Intermediate filament protein ifp-1 (ifp-1) in Caenorhabditis elegans

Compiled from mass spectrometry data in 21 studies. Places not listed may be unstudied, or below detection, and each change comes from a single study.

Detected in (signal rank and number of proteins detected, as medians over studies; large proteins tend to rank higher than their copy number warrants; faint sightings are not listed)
- young adult — rank 410 of 5200 (2 studies, 390 to 440)
- intestine — rank 520 of 2100 (1 study)
- L4 larva — rank 700 of 3800 (2 studies, 600 to 800)
- whole animal — rank 810 of 5000 (3 studies, 710 to 900)
- whole organism — rank 1200 of 4100 (6 studies, 910 to 3100)
- whole body — rank 1700 of 5200 (5 studies, 680 to 3100)
- adult worm — rank 1400 of 2100 (1 study)

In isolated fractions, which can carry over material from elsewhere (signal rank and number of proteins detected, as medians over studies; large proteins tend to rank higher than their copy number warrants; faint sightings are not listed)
- whole animal, insoluble fraction — rank 350 of 3900 (1 study)

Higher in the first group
- day 6 vs day 0, wild type [insoluble protein aggregates from Caenorhabditis elegans]: 1.9x (n=3)
- rpn-6 RNAi vs empty vector RNAi [whole day 5 adult Caenorhabditis elegans worms]: 1.6x (n=3)
- 200 µg/mL silica nanoparticles vs water mock control [whole 4-day-old adult Caenorhabditis elegans EG1285 unc-47p::GFP GABAergic reporter worms]: 2.2x (n=6)
- metformin (100 mM) vs untreated, in wild-type worms [whole wild-type Caenorhabditis elegans worms grown on E. coli]: 1.5x (n=3)

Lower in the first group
- adult day 5 vs adult day 1 [single whole adult Caenorhabditis elegans worms]: 2.2x (n=11)
- day 5 vs day 1 of adulthood, wild type [whole adult C. elegans worms]: 6x (n=4)
- day 15 vs day 1 of adulthood, wild type [whole adult C. elegans worms]: 2x (n=4)
- adult day 12 vs adult day 2, both control RNAi [whole adult Caenorhabditis elegans worms fed E. coli HT115]: 1.7x (n=5)
- cisplatin (300 ug/ml, 6 h) vs untreated [1-day-old adult Caenorhabditis elegans wild-type worms]: 1.4x (n=4)

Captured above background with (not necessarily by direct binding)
- anti-Lys48-linked polyubiquitin IP vs anti-FLAG control IP [immunoprecipitates from wild-type Caenorhabditis elegans at day 5 of adulthood]: quantified only in K48 polyUb IP (n=3)

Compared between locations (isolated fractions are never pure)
- gonad vs intestine, single-worm tissue [Caenorhabditis elegans]: quantified only in intestine, 1 worm (n=6)
- gonad vs intestine, tissue pooled from five worms [Caenorhabditis elegans]: quantified only in intestine, 5 worms (n=4)
- gonad vs intestine [Caenorhabditis elegans]: quantified only in intestine (n=3)